**Eukaryotic translation initiation factor 4 gamma 3 (EIF4G3), Macaca fascicularis**

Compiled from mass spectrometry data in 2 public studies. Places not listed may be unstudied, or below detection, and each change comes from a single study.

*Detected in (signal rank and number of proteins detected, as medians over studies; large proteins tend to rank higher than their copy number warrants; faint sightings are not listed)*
  cerebral cortex — rank 1900 of 5300 (1 study)
  spinal cord — rank 2700 of 5200 (1 study)

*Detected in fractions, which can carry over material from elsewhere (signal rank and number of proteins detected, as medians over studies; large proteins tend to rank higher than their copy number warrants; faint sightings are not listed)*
  cerebral cortex, synaptosomes — rank 2200 of 7900 (1 study)